## SR-related CTD associated factor 1 (SCAF1) in Sus scrofa

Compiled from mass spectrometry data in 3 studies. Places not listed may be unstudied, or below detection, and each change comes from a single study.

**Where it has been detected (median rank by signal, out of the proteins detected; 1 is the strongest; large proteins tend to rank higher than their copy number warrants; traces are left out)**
  granulosa cells: rank 2900 of 4300 (1 study)
  pancreatic ductal organoids: rank 4500 of 8300 (1 study)
  anterior pituitary cells: rank 4400 of 6400 (1 study)